PES1, Pescadillo homolog, Chlorocebus sabaeus [A0A0D9RA18]

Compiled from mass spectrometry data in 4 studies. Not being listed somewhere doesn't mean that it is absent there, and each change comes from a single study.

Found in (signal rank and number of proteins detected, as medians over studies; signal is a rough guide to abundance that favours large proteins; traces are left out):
Vero E6 cells  rank 460 of 5100 (2 studies, 300 to 620)
Vero E6 cells (Chlorocebus sabaeus with Severe acute respiratory syndrome coronavirus 2)  rank 680 of 4400 (3 studies, 190 to 1300)
COS-7 cells  rank 1300 of 7900 (1 study)